# Polar metabolites and lipids in lung of sedentary young adult female F344 rats

Lung tissue was taken from six-month-old female Fischer 344 rats that served as sedentary controls in an endurance-training study. For eight weeks they were placed on a stationary treadmill for short daily sessions. Tissue extracts were analysed by hydrophilic interaction chromatography with positive-mode electrospray mass spectrometry, a method suited to polar metabolites, acylcarnitines and choline- and ethanolamine-containing lipids.

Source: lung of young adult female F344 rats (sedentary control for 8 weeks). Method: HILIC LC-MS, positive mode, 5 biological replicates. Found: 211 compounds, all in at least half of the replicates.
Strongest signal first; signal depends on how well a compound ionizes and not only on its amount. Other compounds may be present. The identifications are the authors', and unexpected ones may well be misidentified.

- Phosphocholine
- PC 36:2
- Leucine
- Valine
- Isoleucine
- PC 30:0
- Phenylalanine
- CAR 2:0
- Carnitine
- SM 34:1;O2
- Glycerophosphocholine
- PC 34:4
- Tryptophan
- Betaine
- SM 40:1;O2
- LPC 16:0
- Tyrosine
- PE P-38:5
- PE P-36:5
- Taurine
- beta-Alanine
- LPC 18:0
- PC O-36:5
- Nicotinamide
- PC 32:2
- PC 34:3
- PE P-38:6
- PE 38:4
- Choline
- PE 34:0
- PE 36:4
- ADMA
- Creatine
- PE P-38:7
- 2-Aminoisobutyric acid
- PC O-38:6
- SM with a 18:0 acyl chain
- PE P-40:7
- Sphingosine
- CAR 4:0
- PE P-34:2
- SM 34:2;O2
- SDMA
- Arginine
- Glutamine
- LPC 18:2
- PE 36:2
- PE 34:2
- GABA
- SM with a 18:1 acyl chain
- Cer 18:1;O2/24:1
- PC P-38:7
- SM 38:1;O2
- PE 38:6
- N-Acetyltryptophan
- CAR 3:0
- Histamine
- Sphinganine
- Pantothenic acid
- Proline
- LPC 20:4
- Gamma-butyrobetaine
- LPC 18:1
- Proline betaine
- Adenosine
- PE 40:6
- PE P-36:3
- 5'-Methylthioadenosine
- LPE 18:0
- Lysine
- Pantothenol
- CAR 5:0
- Glutamic acid
- Cer 18:1;O2/16:0
- Biliverdin
- CAR 18:1
- LPC 18:3
- PE P-34:3
- CAR 4:0;OH
- CAR 18:0
- Creatinine
- CAR 16:0
- PC O-34:3
- N6,N6,N6-Trimethyllysine
- N1-Acetylspermidine
- 1-Methylnicotinamide
- LPE 16:0
- Glycine
- Trigonelline
- CAR 14:0
- LPC 16:1
- Deoxycytidine
- LPE 20:4
- Aspartic acid
- LPE 20:0
- Acetylcholine
- Alanine
- Inosine
- Methylguanidine
- N-Acetylglutamine
- CAR 20:4
- Histidine
- Cytidine
- CAR 14:1
- LPC 14:0
- LPE 18:1
- Methionine
- CAR 12:0
- Citrulline
- PS P-36:2
- Deoxyadenosine
- LPC 24:0
- LPC 20:3
- Phytosphingosine
- Thiamine
- S-Adenosylmethionine
- LPC 22:6
- 5-Methylcytidine
- CAR 6:0
- CAR 18:2
- 5-Methylcytosine
- Asparagine
- LPC P-18:1
- Hypotaurine
- Hydroxyproline
- CAR 16:0;OH
- Threonine
- Linoleoyl ethanolamide
- CAR 14:2
- CAR 18:1;OH
- CAR 20:0
- Glycocholic acid
- Serotonin
- Allantoin
- N4-Acetylcytidine
- Putrescine
- CAR 8:0
- Biopterin
- CAR 10:0
- 3-Methylhistidine
- LPC 20:5
- Dimethylglycine
- LPE 22:6
- Urocanic acid
- Xanthine
- SM with a 14:0 acyl chain
- NMMA
- Guanosine
- N-Acetylornithine
- LPC 22:4
- Uric acid
- CAR 26:0
- LPE 18:3
- CAR 12:1
- 5-Hydroxytryptophol
- LPC 22:5
- N1-Methyl-2-pyridone-5-carboxamide
- S-Methylcysteine S-oxide
- C-Glycosyltryptophan
- Glutathione
- N-Acetylaspartic acid
- Phenylacetylglycine
- Pipecolic acid
- N-Acetylleucine
- CAR 5:1
- LPC 20:1
- Imidazolepropionic acid
- 1-Methyladenosine
- N-Acetylhistidine
- 3-Guanidinopropionic acid
- Serine
- Pseudouridine
- Cystine
- Hippuric acid
- CAR 7:0
- Homoarginine
- LPE 18:2
- CAR DC 3:0;Me
- N-Carbamoyl-beta-alanine
- Imidazoleacetic acid
- 4-Guanidinobutanoic acid
- Ornithine
- Guanidoacetic acid
- N6-Acetyllysine
- 7-Methylguanine
- Anserine
- Glutamyl-lysine
- Kynurenic acid
- 4-Pyridoxic acid
- Methionine sulfoxide
- N-Acetylputrescine
- Xanthosine
- Arachidoyl ethanolamide
- N-Lauroylglycine
- Acisoga
- LPE 16:1
- N-alpha-Acetylarginine
- Carnosine
- N-Methylproline
- Methylimidazoleacetic acid
- LPC P-16:1
- N6,N6-Dimethyllysine
- N6-Methyllysine
- N-Acetylhistamine
- Ala-Ala
- Homocitrulline
- CAR 3:0;DC
- Pro-Gly
- 1-Methylhistamine
- N-Acetylmethionine
- Cadaverine

Phosphocholine and phosphatidylcholines, especially PC 36:2, give the largest signals. Branched-chain and aromatic amino acids, acetylcarnitine and free carnitine follow close behind. Ethanolamine plasmalogens such as PE P-38:5 and PE P-36:5 also rank high, which fits the membrane-rich alveolar tissue; signal strength in electrospray depends on how easily each compound ionizes, so ranks are not a direct measure of amount.